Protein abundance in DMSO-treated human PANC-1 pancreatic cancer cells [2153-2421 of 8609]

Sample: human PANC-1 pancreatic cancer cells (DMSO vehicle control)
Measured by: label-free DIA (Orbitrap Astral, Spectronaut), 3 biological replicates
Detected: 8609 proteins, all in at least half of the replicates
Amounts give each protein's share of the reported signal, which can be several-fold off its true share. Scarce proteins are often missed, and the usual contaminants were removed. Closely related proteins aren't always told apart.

{"gene": "MRRF", "name": "Ribosome-recycling factor, mitochondrial", "amount (ppm)": 75}
{"gene": "CD99L2", "name": "CD99 antigen-like protein 2", "amount (ppm)": 75}
{"gene": "ATG7", "name": "Ubiquitin-like modifier-activating enzyme ATG7", "amount (ppm)": 75}
{"gene": "PRKCA", "name": "Protein kinase C alpha type", "amount (ppm)": 75}
{"gene": "RAB3D", "name": "Ras-related protein Rab-3D", "amount (ppm)": 75}
{"gene": "SCAF11", "name": "Protein SCAF11", "amount (ppm)": 75}
{"gene": "FTH1", "name": "Ferritin heavy chain", "amount (ppm)": 75}
{"gene": "TSR1", "name": "Pre-rRNA-processing protein TSR1 homolog", "amount (ppm)": 75}
{"gene": "CSTF3", "name": "Cleavage stimulation factor subunit 3", "amount (ppm)": 75}
{"gene": "C8orf33", "name": "UPF0488 protein C8orf33", "amount (ppm)": 75}
{"gene": "RRP1", "name": "Ribosomal RNA processing protein 1 homolog A", "amount (ppm)": 75}
{"gene": "PELP1", "name": "Proline-, glutamic acid- and leucine-rich protein 1", "amount (ppm)": 75}
{"gene": "NAA25", "name": "N-alpha-acetyltransferase 25, NatB auxiliary subunit", "amount (ppm)": 75}
{"gene": "NDUFC2", "name": "NADH dehydrogenase [ubiquinone] 1 subunit C2", "amount (ppm)": 75}
{"gene": "MED24", "name": "Mediator of RNA polymerase II transcription subunit 24", "amount (ppm)": 75}
{"gene": "KIF1A", "name": "Kinesin-like protein KIF1A", "amount (ppm)": 75}
{"gene": "ELMO2", "name": "Engulfment and cell motility protein 2", "amount (ppm)": 75}
{"gene": "DST", "name": "Dystonin", "amount (ppm)": 75}
{"gene": "WDR18", "name": "WD repeat-containing protein 18", "amount (ppm)": 75}
{"gene": "PLBD2", "name": "Putative phospholipase B-like 2", "amount (ppm)": 75}
{"gene": "DHCR24", "name": "Delta(24)-sterol reductase", "amount (ppm)": 75}
{"gene": "HEXA", "name": "Beta-hexosaminidase subunit alpha", "amount (ppm)": 75}
{"gene": "FAM136A", "name": "Protein FAM136A", "amount (ppm)": 74}
{"gene": "RAB8A", "name": "Ras-related protein Rab-8A", "amount (ppm)": 74}
{"gene": "PUM3", "name": "Pumilio homolog 3", "amount (ppm)": 74}
{"gene": "SMARCE1", "name": "SWI/SNF-related matrix-associated actin-dependent regulator of chromatin subfamily E member 1", "amount (ppm)": 74}
{"gene": "PDE12", "name": "2',5'-phosphodiesterase 12", "amount (ppm)": 74}
{"gene": "MRPL41", "name": "Large ribosomal subunit protein mL41", "amount (ppm)": 74}
{"gene": "PRCP", "name": "Lysosomal Pro-X carboxypeptidase", "amount (ppm)": 74}
{"gene": "SDE2", "name": "Splicing regulator SDE2", "amount (ppm)": 74}
{"gene": "SLC7A5", "name": "Large neutral amino acids transporter small subunit 1", "amount (ppm)": 74}
{"gene": "RBM34", "name": "RNA-binding protein 34", "amount (ppm)": 74}
{"gene": "NCLN", "name": "BOS complex subunit NCLN", "amount (ppm)": 74}
{"gene": "ATP6AP1", "name": "V-type proton ATPase subunit S1", "amount (ppm)": 74}
{"gene": "COPS8", "name": "COP9 signalosome complex subunit 8", "amount (ppm)": 74}
{"gene": "IDI1", "name": "Isopentenyl-diphosphate Delta-isomerase 1", "amount (ppm)": 74}
{"gene": "PSPH", "name": "Phosphoserine phosphatase", "amount (ppm)": 74}
{"gene": "TTC14", "name": "Tetratricopeptide repeat protein 14", "amount (ppm)": 74}
{"gene": "ITPRIPL2", "name": "Inositol 1,4,5-trisphosphate receptor-interacting protein-like 2", "amount (ppm)": 74}
{"gene": "NUDT5", "name": "ADP-sugar pyrophosphatase", "amount (ppm)": 74}
{"gene": "PSMB5", "name": "Proteasome subunit beta type-5", "amount (ppm)": 74}
{"gene": "NFKB2", "name": "Nuclear factor NF-kappa-B p100 subunit", "amount (ppm)": 74}
{"gene": "RBM17", "name": "Splicing factor 45", "amount (ppm)": 74}
{"gene": "C11orf54", "name": "Ester hydrolase C11orf54", "amount (ppm)": 73}
{"gene": "INF2", "name": "Inverted formin-2", "amount (ppm)": 73}
{"gene": "VAMP7", "name": "Vesicle-associated membrane protein 7", "amount (ppm)": 73}
{"gene": "METTL1", "name": "tRNA (guanine-N(7)-)-methyltransferase", "amount (ppm)": 73}
{"gene": "NUP214", "name": "Nuclear pore complex protein Nup214", "amount (ppm)": 73}
{"gene": "SUPT6H", "name": "Transcription elongation factor SPT6", "amount (ppm)": 73}
{"gene": "CPSF1", "name": "Cleavage and polyadenylation specificity factor subunit 1", "amount (ppm)": 73}
{"gene": "SNX1", "name": "Sorting nexin-1", "amount (ppm)": 73}
{"gene": "PDHX", "name": "Pyruvate dehydrogenase protein X component, mitochondrial", "amount (ppm)": 73}
{"gene": "AP2S1", "name": "AP-2 complex subunit sigma", "amount (ppm)": 73}
{"gene": "TNKS1BP1", "name": "182 kDa tankyrase-1-binding protein", "amount (ppm)": 73}
{"gene": "SNRPD1", "name": "Small nuclear ribonucleoprotein Sm D1", "amount (ppm)": 73}
{"gene": "CENPV", "name": "Centromere protein V", "amount (ppm)": 73}
{"gene": "UIMC1", "name": "BRCA1-A complex subunit RAP80", "amount (ppm)": 73}
{"gene": "RRP1B", "name": "Ribosomal RNA processing protein 1 homolog B", "amount (ppm)": 73}
{"gene": "OGFR", "name": "Opioid growth factor receptor", "amount (ppm)": 73}
{"gene": "CHMP1A", "name": "Charged multivesicular body protein 1a", "amount (ppm)": 73}
{"gene": "SRSF5", "name": "Serine/arginine-rich splicing factor 5", "amount (ppm)": 73}
{"gene": "THYN1", "name": "Thymocyte nuclear protein 1", "amount (ppm)": 73}
{"gene": "P3H2", "name": "Prolyl 3-hydroxylase 2", "amount (ppm)": 73}
{"gene": "DNM2", "name": "Dynamin-2", "amount (ppm)": 73}
{"gene": "CPSF2", "name": "Cleavage and polyadenylation specificity factor subunit 2", "amount (ppm)": 73}
{"gene": "DDT", "name": "D-dopachrome decarboxylase", "amount (ppm)": 73}
{"gene": "PCYOX1", "name": "Prenylcysteine oxidase 1", "amount (ppm)": 73}
{"gene": "APOL2", "name": "Apolipoprotein L2", "amount (ppm)": 72}
{"gene": "GTF2F2", "name": "General transcription factor IIF subunit 2", "amount (ppm)": 72}
{"gene": "ORC2", "name": "Origin recognition complex subunit 2", "amount (ppm)": 72}
{"gene": "ACSL4", "name": "Long-chain-fatty-acid--CoA ligase 4", "amount (ppm)": 72}
{"gene": "MRPS35", "name": "Small ribosomal subunit protein mS35", "amount (ppm)": 72}
{"gene": "PTK2", "name": "Focal adhesion kinase 1", "amount (ppm)": 72}
{"gene": "MRPS18A", "name": "Large ribosomal subunit protein mL66", "amount (ppm)": 72}
{"gene": "TRIP12", "name": "E3 ubiquitin-protein ligase TRIP12", "amount (ppm)": 72}
{"gene": "UNG", "name": "Uracil-DNA glycosylase", "amount (ppm)": 72}
{"gene": "NUDCD3", "name": "NudC domain-containing protein 3", "amount (ppm)": 72}
{"gene": "GSTT1", "name": "Glutathione S-transferase theta-1", "amount (ppm)": 72}
{"gene": "MRPS28", "name": "Small ribosomal subunit protein bS1m", "amount (ppm)": 72}
{"gene": "DROSHA", "name": "Ribonuclease 3", "amount (ppm)": 72}
{"gene": "IRGQ", "name": "Immunity-related GTPase family Q protein", "amount (ppm)": 72}
{"gene": "TIMM8A", "name": "Mitochondrial import inner membrane translocase subunit Tim8 A", "amount (ppm)": 72}
{"gene": "CEP290", "name": "Centrosomal protein of 290 kDa", "amount (ppm)": 72}
{"gene": "EHD4", "name": "EH domain-containing protein 4", "amount (ppm)": 72}
{"gene": "SMC6", "name": "Structural maintenance of chromosomes protein 6", "amount (ppm)": 72}
{"gene": "FAHD1", "name": "Oxaloacetate tautomerase FAHD1, mitochondrial", "amount (ppm)": 72}
{"gene": "NBAS", "name": "NBAS subunit of NRZ tethering complex", "amount (ppm)": 72}
{"gene": "BUD13", "name": "BUD13 homolog", "amount (ppm)": 72}
{"gene": "NKTR", "name": "NK-tumor recognition protein", "amount (ppm)": 72}
{"gene": "MED8", "name": "Mediator of RNA polymerase II transcription subunit 8", "amount (ppm)": 72}
{"gene": "AP3D1", "name": "AP-3 complex subunit delta-1", "amount (ppm)": 72}
{"gene": "PEX14", "name": "Peroxisomal membrane protein PEX14", "amount (ppm)": 71}
{"gene": "RAB5B", "name": "Ras-related protein Rab-5B", "amount (ppm)": 71}
{"gene": "GOLGB1", "name": "Golgin subfamily B member 1", "amount (ppm)": 71}
{"gene": "NOC3L", "name": "Nucleolar complex protein 3 homolog", "amount (ppm)": 71}
{"gene": "B2M", "name": "Beta-2-microglobulin", "amount (ppm)": 71}
{"gene": "NOL11", "name": "Nucleolar protein 11", "amount (ppm)": 71}
{"gene": "NKRF", "name": "NF-kappa-B-repressing factor", "amount (ppm)": 71}
{"gene": "EXOSC7", "name": "Exosome complex component RRP42", "amount (ppm)": 71}
{"gene": "TOMM40", "name": "Mitochondrial import receptor subunit TOM40 homolog", "amount (ppm)": 71}
{"gene": "NDUFAF2", "name": "NADH dehydrogenase [ubiquinone] 1 alpha subcomplex assembly factor 2", "amount (ppm)": 71}
{"gene": "Q6ZSR9", "name": "Uncharacterized protein FLJ45252", "amount (ppm)": 71}
{"gene": "HDHD5", "name": "Haloacid dehalogenase-like hydrolase domain-containing 5", "amount (ppm)": 71}
{"gene": "ATP5MK", "name": "ATP synthase F(0) complex subunit k, mitochondrial", "amount (ppm)": 71}
{"gene": "PROSER2", "name": "Proline and serine-rich protein 2", "amount (ppm)": 71}
{"gene": "SUN1", "name": "SUN domain-containing protein 1", "amount (ppm)": 71}
{"gene": "WDR75", "name": "WD repeat-containing protein 75", "amount (ppm)": 71}
{"gene": "ITGB5", "name": "Integrin beta-5", "amount (ppm)": 71}
{"gene": "TTN", "name": "Titin", "amount (ppm)": 71}
{"gene": "GM2A", "name": "Ganglioside GM2 activator", "amount (ppm)": 71}
{"gene": "ULK1", "name": "Serine/threonine-protein kinase ULK1", "amount (ppm)": 70}
{"gene": "CDK5", "name": "Cyclin-dependent kinase 5", "amount (ppm)": 70}
{"gene": "SNX9", "name": "Sorting nexin-9", "amount (ppm)": 70}
{"gene": "HGH1", "name": "Protein HGH1 homolog", "amount (ppm)": 70}
{"gene": "UNC45A", "name": "Protein unc-45 homolog A", "amount (ppm)": 70}
{"gene": "RCC1L", "name": "RCC1-like G exchanging factor-like protein", "amount (ppm)": 70}
{"gene": "NOSIP", "name": "Nitric oxide synthase-interacting protein", "amount (ppm)": 70}
{"gene": "ITGA6", "name": "Integrin alpha-6", "amount (ppm)": 70}
{"gene": "LAS1L", "name": "Ribosomal biogenesis protein LAS1L", "amount (ppm)": 70}
{"gene": "CGAS", "name": "Cyclic GMP-AMP synthase", "amount (ppm)": 70}
{"gene": "PLOD3", "name": "Multifunctional procollagen lysine hydroxylase and glycosyltransferase LH3", "amount (ppm)": 70}
{"gene": "UACA", "name": "Uveal autoantigen with coiled-coil domains and ankyrin repeats", "amount (ppm)": 70}
{"gene": "WEE1", "name": "Wee1-like protein kinase", "amount (ppm)": 70}
{"gene": "TYMP", "name": "Thymidine phosphorylase", "amount (ppm)": 70}
{"gene": "CDK9", "name": "Cyclin-dependent kinase 9", "amount (ppm)": 70}
{"gene": "SECISBP2", "name": "Selenocysteine insertion sequence-binding protein 2", "amount (ppm)": 70}
{"gene": "MRPL54", "name": "Large ribosomal subunit protein mL54", "amount (ppm)": 70}
{"gene": "SSR3", "name": "Translocon-associated protein subunit gamma", "amount (ppm)": 70}
{"gene": "MYADM", "name": "Myeloid-associated differentiation marker", "amount (ppm)": 70}
{"gene": "CHP1", "name": "Calcineurin B homologous protein 1", "amount (ppm)": 70}
{"gene": "TRIP13", "name": "Pachytene checkpoint protein 2 homolog", "amount (ppm)": 70}
{"gene": "BPNT1", "name": "3'(2'),5'-bisphosphate nucleotidase 1", "amount (ppm)": 70}
{"gene": "OSGEP", "name": "tRNA N6-adenosine threonylcarbamoyltransferase", "amount (ppm)": 70}
{"gene": "CLPP", "name": "ATP-dependent Clp protease proteolytic subunit, mitochondrial", "amount (ppm)": 70}
{"gene": "COMMD8", "name": "COMM domain-containing protein 8", "amount (ppm)": 70}
{"gene": "SMAP", "name": "Small acidic protein", "amount (ppm)": 70}
{"gene": "KNSTRN", "name": "Small kinetochore-associated protein", "amount (ppm)": 70}
{"gene": "DPCD", "name": "Protein DPCD", "amount (ppm)": 70}
{"gene": "MRPL37", "name": "Large ribosomal subunit protein mL37", "amount (ppm)": 70}
{"gene": "TOM1L2", "name": "TOM1-like protein 2", "amount (ppm)": 69}
{"gene": "MRPL4", "name": "Large ribosomal subunit protein uL4m", "amount (ppm)": 69}
{"gene": "FAM3C", "name": "Protein FAM3C", "amount (ppm)": 69}
{"gene": "ERAP1", "name": "Endoplasmic reticulum aminopeptidase 1", "amount (ppm)": 69}
{"gene": "AFDN", "name": "Afadin", "amount (ppm)": 69}
{"gene": "MXRA7", "name": "Matrix-remodeling-associated protein 7", "amount (ppm)": 69}
{"gene": "ATP5PF", "name": "ATP synthase peripheral stalk subunit F6, mitochondrial", "amount (ppm)": 69}
{"gene": "TPP1", "name": "Tripeptidyl-peptidase 1", "amount (ppm)": 69}
{"gene": "ZC3H11A", "name": "Zinc finger CCCH domain-containing protein 11A", "amount (ppm)": 69}
{"gene": "PELO", "name": "Protein pelota homolog", "amount (ppm)": 69}
{"gene": "RPL7L1", "name": "Ribosomal protein uL30-like", "amount (ppm)": 69}
{"gene": "TRIP4", "name": "Activating signal cointegrator 1", "amount (ppm)": 69}
{"gene": "RNASEH2A", "name": "Ribonuclease H2 subunit A", "amount (ppm)": 69}
{"gene": "CCAR2", "name": "Cell cycle and apoptosis regulator protein 2", "amount (ppm)": 69}
{"gene": "CNPY3", "name": "Protein canopy homolog 3", "amount (ppm)": 69}
{"gene": "PSPC1", "name": "Paraspeckle component 1", "amount (ppm)": 69}
{"gene": "PDS5B", "name": "Sister chromatid cohesion protein PDS5 homolog B", "amount (ppm)": 69}
{"gene": "GBA1", "name": "Lysosomal acid glucosylceramidase", "amount (ppm)": 69}
{"gene": "FIS1", "name": "Mitochondrial fission 1 protein", "amount (ppm)": 69}
{"gene": "S100A3", "name": "Protein S100-A3", "amount (ppm)": 69}
{"gene": "TMEM205", "name": "Transmembrane protein 205", "amount (ppm)": 69}
{"gene": "ECPAS", "name": "Proteasome adapter and scaffold protein ECM29", "amount (ppm)": 69}
{"gene": "ADD1", "name": "Alpha-adducin", "amount (ppm)": 69}
{"gene": "TMOD3", "name": "Tropomodulin-3", "amount (ppm)": 69}
{"gene": "MRPS17", "name": "Small ribosomal subunit protein uS17m", "amount (ppm)": 69}
{"gene": "GTPBP10", "name": "GTP-binding protein 10", "amount (ppm)": 69}
{"gene": "SNAP29", "name": "Synaptosomal-associated protein 29", "amount (ppm)": 69}
{"gene": "CPSF3", "name": "Cleavage and polyadenylation specificity factor subunit 3", "amount (ppm)": 69}
{"gene": "TMED7", "name": "Transmembrane emp24 domain-containing protein 7", "amount (ppm)": 69}
{"gene": "PYCR2", "name": "Pyrroline-5-carboxylate reductase 2", "amount (ppm)": 69}
{"gene": "GNAS", "name": "Guanine nucleotide-binding protein G(s) subunit alpha isoforms short", "amount (ppm)": 68}
{"gene": "PPIC", "name": "Peptidyl-prolyl cis-trans isomerase C", "amount (ppm)": 68}
{"gene": "UBR7", "name": "Putative E3 ubiquitin-protein ligase UBR7", "amount (ppm)": 68}
{"gene": "MGRN1", "name": "E3 ubiquitin-protein ligase MGRN1", "amount (ppm)": 68}
{"gene": "HEBP1", "name": "Heme-binding protein 1", "amount (ppm)": 68}
{"gene": "MRPS6", "name": "Small ribosomal subunit protein bS6m", "amount (ppm)": 68}
{"gene": "ROCK2", "name": "Rho-associated protein kinase 2", "amount (ppm)": 68}
{"gene": "CHMP3", "name": "Charged multivesicular body protein 3", "amount (ppm)": 68}
{"gene": "ATG4B", "name": "Cysteine protease ATG4B", "amount (ppm)": 68}
{"gene": "SIRT1", "name": "NAD-dependent protein deacetylase sirtuin-1", "amount (ppm)": 68}
{"gene": "PPP2R5E", "name": "Serine/threonine-protein phosphatase 2A 56 kDa regulatory subunit epsilon isoform", "amount (ppm)": 68}
{"gene": "RAB4A", "name": "Ras-related protein Rab-4A", "amount (ppm)": 68}
{"gene": "PPP1R10", "name": "Serine/threonine-protein phosphatase 1 regulatory subunit 10", "amount (ppm)": 68}
{"gene": "PHLDA1", "name": "Pleckstrin homology-like domain family A member 1", "amount (ppm)": 68}
{"gene": "YEATS2", "name": "YEATS domain-containing protein 2", "amount (ppm)": 68}
{"gene": "MRPL14", "name": "Large ribosomal subunit protein uL14m", "amount (ppm)": 68}
{"gene": "NOP14", "name": "Nucleolar protein 14", "amount (ppm)": 68}
{"gene": "LSM8", "name": "U6 snRNA-associated Sm-like protein LSm8", "amount (ppm)": 68}
{"gene": "PPP2R5D", "name": "Serine/threonine-protein phosphatase 2A 56 kDa regulatory subunit delta isoform", "amount (ppm)": 68}
{"gene": "AFG3L2", "name": "Mitochondrial inner membrane m-AAA protease component AFG3L2", "amount (ppm)": 68}
{"gene": "MRPL10", "name": "Large ribosomal subunit protein uL10m", "amount (ppm)": 68}
{"gene": "ASDURF", "name": "ASNSD1 upstream open reading frame protein", "amount (ppm)": 68}
{"gene": "ABCD3", "name": "ATP-binding cassette sub-family D member 3", "amount (ppm)": 68}
{"gene": "PWP2", "name": "Periodic tryptophan protein 2 homolog", "amount (ppm)": 68}
{"gene": "MRPL40", "name": "Large ribosomal subunit protein mL40", "amount (ppm)": 68}
{"gene": "ABRAXAS2", "name": "BRISC complex subunit Abraxas 2", "amount (ppm)": 68}
{"gene": "NHERF2", "name": "Na(+)/H(+) exchange regulatory cofactor NHE-RF2", "amount (ppm)": 68}
{"gene": "MRPL21", "name": "Large ribosomal subunit protein bL21m", "amount (ppm)": 67}
{"gene": "LRWD1", "name": "Leucine-rich repeat and WD repeat-containing protein 1", "amount (ppm)": 67}
{"gene": "ENOPH1", "name": "Enolase-phosphatase E1", "amount (ppm)": 67}
{"gene": "RNF126", "name": "E3 ubiquitin-protein ligase RNF126", "amount (ppm)": 67}
{"gene": "CCDC47", "name": "PAT complex subunit CCDC47", "amount (ppm)": 67}
{"gene": "ADAR", "name": "Double-stranded RNA-specific adenosine deaminase", "amount (ppm)": 67}
{"gene": "MTA1", "name": "Metastasis-associated protein MTA1", "amount (ppm)": 67}
{"gene": "RMDN1", "name": "Regulator of microtubule dynamics protein 1", "amount (ppm)": 67}
{"gene": "GSPT2", "name": "Eukaryotic peptide chain release factor GTP-binding subunit ERF3B", "amount (ppm)": 67}
{"gene": "KIF2A", "name": "Kinesin-like protein KIF2A", "amount (ppm)": 67}
{"gene": "CCDC86", "name": "Coiled-coil domain-containing protein 86", "amount (ppm)": 67}
{"gene": "LRRC7", "name": "Leucine-rich repeat-containing protein 7", "amount (ppm)": 67}
{"gene": "MRPS31", "name": "Small ribosomal subunit protein mS31", "amount (ppm)": 67}
{"gene": "DCTD", "name": "Deoxycytidylate deaminase", "amount (ppm)": 67}
{"gene": "EID2", "name": "EP300-interacting inhibitor of differentiation 2", "amount (ppm)": 67}
{"gene": "TKFC", "name": "Triokinase/FMN cyclase", "amount (ppm)": 67}
{"gene": "PPM1F", "name": "Protein phosphatase 1F", "amount (ppm)": 67}
{"gene": "UTP4", "name": "U3 small nucleolar RNA-associated protein 4 homolog", "amount (ppm)": 67}
{"gene": "CDK17", "name": "Cyclin-dependent kinase 17", "amount (ppm)": 67}
{"gene": "VAMP3", "name": "Vesicle-associated membrane protein 3", "amount (ppm)": 67}
{"gene": "SKIC2", "name": "Superkiller complex protein 2", "amount (ppm)": 67}
{"gene": "HTATIP2", "name": "Protein HTATIP2", "amount (ppm)": 67}
{"gene": "KIF2C", "name": "Kinesin-like protein KIF2C", "amount (ppm)": 67}
{"gene": "EMSY", "name": "BRCA2-interacting transcriptional repressor EMSY", "amount (ppm)": 67}
{"gene": "SNW1", "name": "SNW domain-containing protein 1", "amount (ppm)": 67}
{"gene": "PUS7", "name": "Pseudouridylate synthase 7 homolog", "amount (ppm)": 67}
{"gene": "PRCC", "name": "Proline-rich protein PRCC", "amount (ppm)": 66}
{"gene": "SLC38A10", "name": "Solute carrier family 38 member 10", "amount (ppm)": 66}
{"gene": "RYR3", "name": "Ryanodine receptor 3", "amount (ppm)": 66}
{"gene": "TMEM33", "name": "Transmembrane protein 33", "amount (ppm)": 66}
{"gene": "OSTC", "name": "Oligosaccharyltransferase complex subunit OSTC", "amount (ppm)": 66}
{"gene": "FOXK1", "name": "Forkhead box protein K1", "amount (ppm)": 66}
{"gene": "RNPS1", "name": "RNA-binding protein with serine-rich domain 1", "amount (ppm)": 66}
{"gene": "MTFR1", "name": "Mitochondrial fission regulator 1", "amount (ppm)": 66}
{"gene": "TFB2M", "name": "Dimethyladenosine transferase 2, mitochondrial", "amount (ppm)": 66}
{"gene": "NUP160", "name": "Nuclear pore complex protein Nup160", "amount (ppm)": 66}
{"gene": "EDC3", "name": "Enhancer of mRNA-decapping protein 3", "amount (ppm)": 66}
{"gene": "POLR2L", "name": "DNA-directed RNA polymerases I, II, and III subunit RPABC5", "amount (ppm)": 66}
{"gene": "SLC25A18", "name": "Mitochondrial glutamate carrier 2", "amount (ppm)": 66}
{"gene": "PLAA", "name": "Phospholipase A-2-activating protein", "amount (ppm)": 66}
{"gene": "ZW10", "name": "Centromere/kinetochore protein zw10 homolog", "amount (ppm)": 66}
{"gene": "ARHGEF17", "name": "Rho guanine nucleotide exchange factor 17", "amount (ppm)": 66}
{"gene": "AQR", "name": "RNA helicase aquarius", "amount (ppm)": 66}
{"gene": "DDX54", "name": "ATP-dependent RNA helicase DDX54", "amount (ppm)": 66}
{"gene": "ARID2", "name": "AT-rich interactive domain-containing protein 2", "amount (ppm)": 66}
{"gene": "EXOC8", "name": "Exocyst complex component 8", "amount (ppm)": 66}
{"gene": "NUDT1", "name": "Oxidized purine nucleoside triphosphate hydrolase", "amount (ppm)": 66}
{"gene": "SLC25A12", "name": "Electrogenic aspartate/glutamate antiporter SLC25A12, mitochondrial", "amount (ppm)": 66}
{"gene": "NPTN", "name": "Neuroplastin", "amount (ppm)": 66}
{"gene": "CENPC", "name": "Centromere protein C", "amount (ppm)": 66}
{"gene": "KGD4", "name": "Alpha-ketoglutarate dehydrogenase component 4", "amount (ppm)": 66}
{"gene": "CYB5A", "name": "Cytochrome b5", "amount (ppm)": 65}
{"gene": "HELLS", "name": "Lymphoid-specific helicase", "amount (ppm)": 65}
{"gene": "GADD45GIP1", "name": "Large ribosomal subunit protein mL64", "amount (ppm)": 65}
{"gene": "TTK", "name": "Dual specificity protein kinase TTK", "amount (ppm)": 65}
{"gene": "CELF1", "name": "CUGBP Elav-like family member 1", "amount (ppm)": 65}
{"gene": "SHMT1", "name": "Serine hydroxymethyltransferase, cytosolic", "amount (ppm)": 65}
{"gene": "GGPS1", "name": "Geranylgeranyl pyrophosphate synthase", "amount (ppm)": 65}
{"gene": "NFIA", "name": "Nuclear factor 1 A-type", "amount (ppm)": 65}
{"gene": "LAMTOR1", "name": "Ragulator complex protein LAMTOR1", "amount (ppm)": 65}
{"gene": "TAX1BP3", "name": "Tax1-binding protein 3", "amount (ppm)": 65}
{"gene": "SLC25A10", "name": "Mitochondrial dicarboxylate carrier", "amount (ppm)": 65}
{"gene": "PPP2R2A", "name": "Serine/threonine-protein phosphatase 2A 55 kDa regulatory subunit B alpha isoform", "amount (ppm)": 65}
{"gene": "RP2", "name": "Protein XRP2", "amount (ppm)": 65}
{"gene": "SUMF2", "name": "Inactive C-alpha-formylglycine-generating enzyme 2", "amount (ppm)": 65}
{"gene": "SEC61B", "name": "Protein transport protein Sec61 subunit beta", "amount (ppm)": 65}
{"gene": "TTLL12", "name": "Tubulin--tyrosine ligase-like protein 12", "amount (ppm)": 65}
{"gene": "STK39", "name": "STE20/SPS1-related proline-alanine-rich protein kinase", "amount (ppm)": 65}
{"gene": "WDFY1", "name": "WD repeat and FYVE domain-containing protein 1", "amount (ppm)": 65}
{"gene": "RAB3GAP2", "name": "Rab3 GTPase-activating protein non-catalytic subunit", "amount (ppm)": 65}
{"gene": "COMMD4", "name": "COMM domain-containing protein 4", "amount (ppm)": 65}
{"gene": "SACM1L", "name": "Phosphatidylinositol-3-phosphatase SAC1", "amount (ppm)": 65}
{"gene": "YAP1", "name": "Transcriptional coactivator YAP1", "amount (ppm)": 65}